Title: RHTO_05549 (Carbamoyl-phosphate synthase / aspartate carbamoyltransferase), Rhodotorula toruloides

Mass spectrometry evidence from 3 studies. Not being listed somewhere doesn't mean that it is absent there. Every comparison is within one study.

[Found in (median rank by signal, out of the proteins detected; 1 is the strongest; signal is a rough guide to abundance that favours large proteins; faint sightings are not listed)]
* cultured cells; #340 of 2800 (3 studies, 81 to 460)

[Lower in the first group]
* Rhodotorula toruloides cells grown on xylose in batch bioreactors; 120 h stationary phase vs 48 h exponential phase: 1.6x (n=3)
* Rhodotorula toruloides cells grown on xylose in batch bioreactors; 168 h late stationary phase vs 48 h exponential phase: 1.5x (n=3)